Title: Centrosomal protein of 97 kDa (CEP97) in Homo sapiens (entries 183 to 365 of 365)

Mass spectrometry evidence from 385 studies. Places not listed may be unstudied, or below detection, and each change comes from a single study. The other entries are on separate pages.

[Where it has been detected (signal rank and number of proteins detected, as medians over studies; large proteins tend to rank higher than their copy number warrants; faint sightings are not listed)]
• renal proximal tubular epithelial cells (Homo sapiens with BK polyomavirus)  #4500 of 7500 (1 study)
• MFM223 and MDA-MB-231 cells  #4400 of 6900 (1 study)
• LPS141 cells  #4300 of 6600 (1 study)
• colorectal tumor  #5200 of 10000 (1 study)
• renal proximal tubular epithelial cells  #4600 of 7500 (1 study)
• iPSC-derived cardiac cells  #4400 of 6800 (1 study)
• SEM cells  #4800 of 8100 (1 study)
• HMC3 cells  #4700 of 8100 (2 studies, 4600 to 4900)
• MAST109 cells  #4900 of 8700 (1 study)
• osteosarcoma cells  #4400 of 7100 (1 study)
• HPAC cells  #4200 of 6100 (1 study)
• SNU-C5 cells  #4700 of 8000 (1 study)
• placenta barrier model  #4500 of 7200 (1 study)
• SNU-C5 cells (Homo sapiens with Escherichia coli)  #5100 of 9100 (1 study)
• CD4+ T cells  #4700 of 7700 (2 studies, 4500 to 4900)
• H441 cells  #4700 of 7700 (2 studies, 4400 to 5000)
• articular chondrocytes  #4600 of 7200 (1 study)
• H460 cells  #4300 of 6500 (1 study)
• SKOV3-IP1 cells  #4300 of 6300 (1 study)
• HT-29 cells  #4900 of 8300 (4 studies, 850 to 6400)
• LP-1 cells  #4900 of 8100 (1 study)
• QBI-293 cells  #4500 of 7000 (1 study)
• HFFF-TERT fibroblasts (Homo sapiens with Human betaherpesvirus 5)  #4500 of 7000 (2 studies, 4100 to 5000)
• MV4-11 cells  #4900 of 8100 (2 studies, 4500 to 5300)
• OPM-2 cells  #5000 of 8100 (1 study)
• NCI-H1975 cells  #4900 of 7900 (1 study)
• MCF10A cells  #4700 of 7200 (3 studies, 3800 to 5900)
• skin tumor  #4500 of 6500 (1 study)
• U-87 MG cells  #4800 of 7400 (1 study)
• SK-MEL-147 cells  #5000 of 8000 (1 study)
• Mast97 cells  #5300 of 8700 (1 study)
• organotypic epidermis  #4700 of 6700 (1 study)
• SW480 cells  #5200 of 8200 (4 studies, 2900 to 5700)
• cholangiocytes  #5000 of 7500 (1 study)
• trophectoderm-like cells  #5400 of 8600 (1 study)
• iPSC-derived astrocytes (Homo sapiens with JC polyomavirus)  #5200 of 7600 (1 study)
• HEK293 Flp-In cells  #5500 of 8400 (1 study)
• Huh7 cells  #5900 of 9800 (3 studies, 3200 to 5900)
• head and neck squamous cell carcinoma tumor  #5800 of 9200 (1 study)
• HepG2 cells  #5800 of 8900 (2 studies, 5200 to 6400)
• brain endothelial cells  #5800 of 8500 (1 study)
• T-REx-293 cells  #6000 of 8900 (1 study)
• PSN1 cells  #6000 of 8900 (1 study)
• iPSC-derived macrophages  #6100 of 9100 (1 study)

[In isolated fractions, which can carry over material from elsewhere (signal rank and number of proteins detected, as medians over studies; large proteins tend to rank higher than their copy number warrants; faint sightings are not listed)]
• fibroblasts, cytosol  #1100 of 6100 (1 study)
• fibroblasts, cytosol (Homo sapiens with Murine respirovirus)  #1200 of 5900 (1 study)

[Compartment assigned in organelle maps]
• cytosol  U2OS cells, SGBS preadipocytes
• centrosome  HEK293 cells
• cytosol, including cytoskeleton  HCC827 cells, NCI-H322 cells

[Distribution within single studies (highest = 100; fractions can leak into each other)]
• bone cancer cell lines 100, autonomic ganglia cancer cell lines 83, skin cancer cell lines 82, urinary tract cancer cells 81, down to liver cancer cell lines 40
• LCC2 cells 100, BT-549 cells 80, HCC1569 cells 75, HCC70 cells 67, down to HCC1187 cells 50
• BT-549 cells 100, MDA-MB-231 cells 86, SUM185PE cells 86, MDA-MB-453 cells 67, down to HCC1599 cells 55
• RKO cells 100, induced pluripotent stem cells 75, HT-29 cells 57
• foreskin fibroblasts 100, embryonic stem cells 78, embryoid bodies 57
• COR-L24 cells 100, KYSE-270 cells 14, TT cells 11
• Jurkat cells 100, SK-N-AS cells 62, CAL-33 cells 60, HEK293T cells 46
• RPE1 cells 100, HEK293T cells 79, U2OS cells 74, HCT116 cells 44
• BLM cells 100, LPS141 cells 96, A431 cells 85, Jurkat cells 81, down to MCF7 cells 28
• PANC-1 cells 100, SW1990 cells 38, MIA PaCa-2 cells 35, Panc 10.05 cells 30, down to AsPC-1 cells 5
• U2OS cells 100, Jurkat cells 75, RKO cells 67, MCF7 cells 45, down to HepG2 cells 3
• fractions of neural stem cells: cytosol 100, whole 82, nucleus 49
• fractions of HEK293T cells: REEP5-positive ER membrane vesicles 100, microsomes 60, whole 45
• fractions of MDA-MB-231 cells: blebbisomes 100, motile vesicles 73, small extracellular vesicles 60, large extracellular vesicles 48

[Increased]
• 22Rv1 prostate cancer cells vs benign RWPE-1 cells, both in MEM — human 22Rv1 prostate cancer cells vs human RWPE-1 benign prostate epithelial cells — 1.8x (n=3)
• CR-1-31-B (10 nM, 36 h) vs DMSO — human A375 melanoma cells — 2.2x (n=4)
• CR-1-31-B (10 nM, 36 h) vs DMSO — BRAF-inhibitor-resistant human A375R melanoma cells selected with PLX4032 — 1.5x (n=4)
• EBV infection (2 days) vs uninfected — primary B cells isolated from human peripheral blood and cultured — 1.6x (n=3)
• EBV infection (4 days) vs uninfected — primary B cells isolated from human peripheral blood and cultured — 2.2x (n=3)
• EBV infection (7 days) vs uninfected — primary B cells isolated from human peripheral blood and cultured — 1.9x (n=3)
• EBV infection (14 days) vs uninfected — primary B cells isolated from human peripheral blood and cultured — 2.1x (n=3)
• EBV infection (28 days) vs uninfected — primary B cells isolated from human peripheral blood and cultured — 1.9x (n=3)
• covalent PIN1 inhibitor CL71 vs DMSO — cultured human cells — 1.3x (n=2)
• 14 days of differentiation (PBS) vs undifferentiated — human neural stem cells differentiated in culture for 14 days vs human neural stem cells in culture — 1.5x (n=3)
• AAV5 triple transfection (72 h) vs mock transfection — human FreeStyle 293-F (HEK293) suspension cells — 1.6x (n=3)
• chronic heat stress 39 °C for 4 days vs 37 °C, Hsp90α knockout — human HEK293T cells — 1.6x (n=3)
• chronic heat stress 39 °C for 4 days vs 37 °C, Hsp90β knockout — human HEK293T cells — 1.7x (n=3)
• 15 h (M/early G1) vs 0 h after release from palbociclib arrest — human hTERT-RPE-1 cells synchronised with palbociclib — 1.3x (n=2)
• Ngn2-induced neurons (18 days) vs hiPSCs — human hiPSC-derived Ngn2-induced neurons vs human hiPSCs — 2.2x (n=2)
• day 6 vs day 0 of neuronal differentiation — H9 human embryonic stem cells differentiating into induced neurons by NGN2 induction — 1.4x (n=2)
• day 8 vs day 0 of neuronal differentiation — H9 human embryonic stem cells differentiating into induced neurons by NGN2 induction — 1.7x (n=2)
• day 10 vs day 0 of neuronal differentiation — H9 human embryonic stem cells differentiating into induced neurons by NGN2 induction — 1.7x (n=2)
• day 12 vs day 0 of neuronal differentiation — H9 human embryonic stem cells differentiating into induced neurons by NGN2 induction — 1.6x (n=2)
• day 7 of neuronal induction vs undifferentiated iPSCs — human iPSC-derived cells carrying doxycycline-inducible NGN2, cultured feeder-free — 2.4x (n=3)
• day 14 of neuronal induction vs undifferentiated iPSCs — human iPSC-derived cells carrying doxycycline-inducible NGN2, cultured feeder-free — 2.4x (n=3)
• iPSC 201B7 vs parental dermal fibroblasts — human induced pluripotent stem cells 201B7 vs human dermal fibroblasts HDF1388 in culture — 2.1x (n=3)
• passage 0 vs day 17 of differentiation — human induced pluripotent stem cells differentiated into keratinocytes in culture — 1.9x (n=5)
• day 3 of neuronal differentiation vs undifferentiated iPSCs — human KOLF2.1J iPSCs differentiated into neurons in culture — 1.6x (n=5)
• day 21 of neuronal differentiation vs undifferentiated iPSCs — human KOLF2.1J iPSCs differentiated into neurons in culture — 1.5x (n=5)
• PUM2 siRNA vs non-targeting siRNA — human KGN granulosa tumor cells — 2.1x (n=3)
• day 15 of differentiation vs day 0, wild type — human LUHMES cells differentiated towards neurons in culture — 1.6x (n=3)
• large cell neuroendocrine carcinoma vs adenocarcinoma — early-stage non-small cell lung cancer tumours — 1.9x (n=10)
• day 8 vs day 0 of neuronal induction, 2D culture — human ReNcell neural stem cells differentiated into neurons — 1.3x (n=2)
• day 8 vs day 0 of neuronal induction, 3D culture — human ReNcell neural stem cells differentiated into neurons — 1.3x (n=2)
• 48 h after enzymatic dissociation vs undissociated monolayer — human induced pluripotent stem cell-derived retinal pigment epithelium monolayers — 1.4x (n=3)
• 100 mM ethanol for 48 h vs untreated — human VL-17A cells (HepG2 derivative overexpressing alcohol dehydrogenase and CYP2E1) — 1.5x (n=5)

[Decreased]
• 6 Gy irradiation (48 h) vs untreated, in PBRM1 knockout cells — human 1BR3-hTERT immortalized fibroblasts — 2x (n=2)
• tazemetostat vs DMSO, wild-type HIV-1 infection — human CD4+ T cells infected in vitro with wild-type HIV-1 — 1.9x (n=6)
• embryoid body differentiation vs undifferentiated stem cells — embryoid bodies differentiated from human HS980 embryonic stem cells vs human HS980 embryonic stem cells — 1.4x (n=3)
• doxycycline-induced EWSR1-ERG knockdown vs untreated — human EW-3 Ewing sarcoma cells with doxycycline-inducible EWSR1-ERG shRNA — 2.3x (n=3)
• p53 signature vs FOXJ1-negative epithelium — laser-microdissected epithelial cells from human fallopian tube lesions and high-grade serous carcinoma — 2.2x (n=5)
• cysteine-free medium vs complete medium (24 h) — human HEK293T cells — 1.6x (n=4)
• 14 days on 2D polystyrene vs day 0 — CD34-positive hematopoietic stem cells from mobilized peripheral blood of healthy donors, expanded in vitro — 14x (n=4)
• CD44 siRNA knockdown vs control — human Hs578T breast cancer cells — 1.3x (n=3)
• ionizing radiation-induced senescence vs proliferating cells — human hTERT RPE-1 retinal pigment epithelial cells — 3.3x (n=4)
• replicative senescent vs proliferative, both ATP-supplemented — NP-40-insoluble fraction of human IMR90 lung fibroblasts — 1.6x (n=4)
• Inflachromene (5 days) vs untreated — proliferative early-passage human IMR90 lung fibroblasts — 2.9x (n=3)
• DMAG-17 (3 days) vs untreated — proliferative early-passage human IMR90 lung fibroblasts — 2.3x (n=3)
• serum starvation (0.01% FBS, 1 day) vs complete medium — proliferative early-passage human IMR90 lung fibroblasts — 2.4x (n=3)
• day 17 of differentiation vs day 0 — human induced pluripotent stem cells differentiated into keratinocytes in culture — 1.8x (n=5)
• day 7 of differentiation vs day 0 iPSCs — human Ff-I01 iPSCs differentiated into hepatocyte-like cells in 2D culture — 1.7x (n=3)
• day 9 of differentiation vs day 0 iPSCs — human Ff-I01 iPSCs differentiated into hepatocyte-like cells in 2D culture — 1.4x (n=3)
• day 11 of differentiation vs day 0 iPSCs — human Ff-I01 iPSCs differentiated into hepatocyte-like cells in 2D culture — 2.5x (n=3)
• day 13 of differentiation vs day 0 iPSCs — human Ff-I01 iPSCs differentiated into hepatocyte-like cells in 2D culture — 4.6x (n=3); this study has 2 more such comparisons
• CTL019 CAR-T cells (3 days) vs no CAR-T cells, non-targeting control — human JeKo-1 mantle cell lymphoma cells with CRISPR activation — 1.8x (n=3)
• differentiation day 1 (24 h) vs proliferating myoblasts (day -1) — immortalized human KM155C25 skeletal muscle satellite cells — 1.3x (n=3)
• differentiation day 2 (48 h) vs proliferating myoblasts (day -1) — immortalized human KM155C25 skeletal muscle satellite cells — 1.6x (n=3)
• differentiation day 3 (72 h) vs proliferating myoblasts (day -1) — immortalized human KM155C25 skeletal muscle satellite cells — 1.7x (n=3)
• differentiation day 4 (96 h) vs proliferating myoblasts (day -1) — immortalized human KM155C25 skeletal muscle satellite cells — 1.7x (n=3)
• 10 nM R1881 vs ethanol vehicle — human LNCaP cells grown in charcoal-stripped serum medium — 2x (n=3)
• tamoxifen-resistant (TAMR) vs parental, both serum-starved and unstimulated — human MCF7 breast cancer cells — 2x (n=3)
• tamoxifen-resistant (TAMR) cells with 4-hydroxytamoxifen vs parental cells in normal medium — human MCF7 breast cancer cells — 2x (n=3)
• long-term estrogen deprivation vs parental regular medium — human MCF7 breast cancer cells — 1.6x (n=3)
• palbociclib (7 days) vs DMSO, in serum-containing medium — human MDA-MB-231 breast cancer cells — 1.7x (n=2)
• palbociclib (7 days) vs DMSO, serum-free medium for the last 24 h — human MDA-MB-231 breast cancer cells — 2x (n=3)
• crenolanib plus HPI-1 combination vs DMSO control — human MOLM-14 acute myeloid leukemia cells — 1.4x (n=3)
• IGF1 supplementation vs none, day 3 of differentiation — primary human myotubes differentiated in culture from skeletal muscle myoblasts in serum-free medium — 2.8x (n=4)
• IFN-γ (48 h) vs no IFN-γ, both with PTP4A1 siRNA — human NCI-H1944 lung adenocarcinoma cells — 1.5x (n=3)
• doxycycline-induced CDS2 knockout vs DMSO vehicle — human OMM2.5 uveal melanoma cells expressing Cas9 with a doxycycline-inducible CDS2 sgRNA — 1.4x (n=3)
• day 59 duct-like organoids vs day 13 pancreatic progenitors — pancreatic cells differentiated in vitro from human embryonic stem cell line HUES8 — 1.3x (n=3)
• differentiation for 10 days vs undifferentiated, wild type — human SH-SY5Y neuroblastoma cells — 1.7x (n=3)
• MZ1-resistant vs parental — human SUM159 breast cancer cells — 2.5x (n=4)
• CPSF6 knockdown vs non-silencing control, both at 39 °C — human U-2 OS osteosarcoma cells — 1.7x (n=4)
• etoposide-resistant WERI-ETOR vs parental WERI-RB1 — human WERI-RB1 retinoblastoma cells — 2x (n=5)
• aging vs control — human WI-38 fibroblast cells — 2x

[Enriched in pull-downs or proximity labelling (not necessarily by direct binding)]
• TurboID-KCNK3 pull-down vs YFP or empty-vector control — streptavidin pull-downs of biotinylated proteins from human cells expressing TurboID constructs — 2.3x (n=4)
• C-terminally tagged ULK1 proximity labeling vs HA-miniTURBO-GFP — miniTURBO proximity-labeling pull-downs from human cells stably expressing HA-miniTURBO constructs — 2.6x (n=3)
• N-terminally tagged ATG13 proximity labeling vs HA-miniTURBO-GFP — miniTURBO proximity-labeling pull-downs from human cells stably expressing HA-miniTURBO constructs — 2.2x (n=3)
• RAF1 catalytic domain-TurboID vs GFP-TurboID, both serum starved for 20 h — streptavidin pull-downs of biotinylated proteins from human cells with doxycycline-inducible TurboID fusions — 2.1x (n=3)
• biotin labeling vs no biotin, both after bafilomycin A1 pretreatment — streptavidin pull-downs from human cells expressing miniTurbo-OPTN-GFP — 5x (n=4)
• ATP5A pull-down vs mitochondrial-targeted control, empty vector, DMSO — streptavidin pull-downs of mitochondrial fractions from human cultured cells expressing TurboID (BF) fusions — 2.3x (n=3)
• TurboID-PARP7 pull-down vs parental cells without TurboID — streptavidin pull-downs of biotinylated proteins from human HAP1 cells — quantified only in TurboID-PARP7 (n=3)
• PLPBP co-immunoprecipitation vs control IgG — co-immunoprecipitations from human HEK293 cells — quantified only in PLPBP IP (n=4)
• TTC33-EGFP pull-down vs non-tagged control — anti-GFP pull-downs from human HEK293-derived cells — 2x (n=3)
• cytosolic IDE-TurboID vs MTS-Ova TurboID control, both with biotin — streptavidin pull-downs of biotinylated proteins from lentivirally transduced human HEK293 cells — 8.7x (n=4)
• HA-miniTurboID-DPP9 pull-down vs DPP9 knockout cells without bait — streptavidin pull-downs of biotinylated proteins from human HEK293 DPP9 knockout Flp-In T-REx cells — quantified only in mTB-DPP9 bait (n=3)
• CPOX-HA pull-down vs mock — anti-HA pull-downs from human HEK293 cells — 2x (n=4)
• FLAG-SCRIB pull-down vs control pull-down — anti-FLAG pull-downs from human HEK293T cells — 30x (n=9)
• BirA*-PHF21A pull-down vs BirA*-NLS — streptavidin pull-downs from human HEK293T cells transiently expressing BirA* fusion proteins — 5x (n=3)
• GFP-TRIB3 C-terminal deletion pull-down vs GFP alone — anti-GFP pull-downs from human HEK293T cells transiently expressing GFP-fusion proteins — 8.3x (n=3)
• PSMA4-BirA* pull-down vs BirA* alone — streptavidin pull-downs from human HEK293T (Flp-In T-REx 293) cells with tetracycline-induced expression of the biotin ligase BirA*, grown with biotin — 2.4x (n=4)
• PSMC2-BirA* pull-down vs BirA* alone — streptavidin pull-downs from human HEK293T (Flp-In T-REx 293) cells with tetracycline-induced expression of the biotin ligase BirA*, grown with biotin — 3.8x (n=4)
• TRMT112-BirA* pull-down vs BirA* alone — BioID streptavidin pull-downs from human HEK293T cells — 2.7x (n=5)
• BioID1-LRRK2 pull-down vs BioID1 tag alone — BioID1 streptavidin pull-downs from human HEK293T cells — 2.8x (n=8)
• split TurboID tau repeat domain proximity labeling vs mock transfection — streptavidin pull-downs of biotinylated proteins from human HEK293T cells — quantified only in split TurboID TauRD (n=6)
• anti-AAK1 IP from wild-type vs AAK1 knockout cells — anti-AAK1 immunoprecipitates from human hTERT RPE1 cells — 4.7x (n=4)
• CP110 pull-down vs no-antibody control — centrosome-bait immunoprecipitates from iPSC-derived human neurons (day 40) — quantified only in CP110 (n=4)
• MFN2 pull-down vs IgG control pull-down, in wild-type cells — anti-MFN2 immunoprecipitations from human MShef11 embryonic stem cells vs anti-IgG control immunoprecipitations from human MShef11 embryonic stem cells — quantified only in WT MFN2 IP (n=3)
• GFP-WDR34 full-length pull-down vs GFP alone — anti-GFP pull-downs from human hTERT-RPE1 WDR34-knockout cells stably expressing GFP-tagged proteins — 2.3x (n=2)

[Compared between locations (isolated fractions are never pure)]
• nucleus vs cytosol, resting cells — Homo sapiens CD4+ T cells — 2.4x lower (n=3)
• membrane/organelle fraction vs cytosol, resting cells — Homo sapiens CD4+ T cells — 2.6x lower (n=3)
• FOXJ1-positive vs FOXJ1-negative epithelium — laser-microdissected epithelial cells from human fallopian tube lesions and high-grade serous carcinoma — 2.5x higher (n=25)
• fibroblasts vs iPSCs — Homo sapiens — 1.6x higher (n=3)
• foreskin fibroblasts vs H9 embryonic stem cells — Homo sapiens — 1.3x higher (n=3)
• HepG2 cells vs PH5CH hepatocytes — Homo sapiens — 2.7x lower (n=3)
• HLE cells vs PH5CH hepatocytes — Homo sapiens — 1.5x lower (n=3)
• HT-29 cells vs iPSCs — Homo sapiens — 1.3x lower (n=3)
• 100,000 g pellet vs 10,000 g pellet — extracellular vesicles from conditioned medium of human Jurkat cells — 2x lower (n=3)
• nucleus vs whole cell input — human neural stem cells — 1.6x lower (n=4)
• nucleus vs cytosol — human neural stem cells — 1.9x lower (n=4)
• RKO cells vs iPSCs — Homo sapiens — 1.3x higher (n=3)

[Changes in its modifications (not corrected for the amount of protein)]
• S308 phosphorylation (Q8IW35): okadaic acid vs untreated — human retinal pigment epithelial cells — 1.4x higher (n=3)
• S308 phosphorylation (Q8IW35): kinase-dead DYRK1A(K188R)-SFB vs wild-type DYRK1A-SFB overexpression — human RPE-1 retinal pigment epithelial cells — 2.1x higher (n=4)
• S416 phosphorylation (Q8IW35): 30 min anti-IgM stimulation vs unstimulated, both with DMSO solvent — human BL-2 Burkitt lymphoma cells — 1.7x higher (n=2)
• S416 phosphorylation (Q8IW35): 10% serum (10 min) vs untreated — human DLD-1 cells — 2.7x higher (n=4)
• S416 phosphorylation (Q8IW35): 10% serum (10 min) vs untreated — human HaCaT cells — 4x higher (n=4)
• S416 phosphorylation (Q8IW35): 10% serum (10 min) vs untreated — human HepG2 cells — 1.6x higher (n=4)
• S500 phosphorylation (Q8IW35): 10% serum (10 min) vs untreated — human DLD-1 cells — 2.6x higher (n=4)
• S500 phosphorylation (Q8IW35): 10% serum (10 min) vs untreated — human ML-1 cells — 2x higher (n=4)
• S545 phosphorylation (Q8IW35): USP7 inhibitor (2 h) vs untreated — human retinal pigment epithelial cells — 1.5x higher (n=3)
• S545 phosphorylation (Q8IW35): USP7 inhibitor (4 h) vs untreated — human retinal pigment epithelial cells — 2x higher (n=2)
• S545 phosphorylation (Q8IW35): okadaic acid vs untreated — human retinal pigment epithelial cells — 1.8x higher (n=3)
• S763 phosphorylation (Q8IW35): cisplatin for 24 h vs untreated, V5 control cells — human OVCAR5 ovarian cancer cells — 2.6x higher (n=4)
• S763 phosphorylation (Q8IW35): cisplatin for 24 h vs untreated, V5-CT45 cells — human OVCAR5 ovarian cancer cells — 4.1x higher (n=4)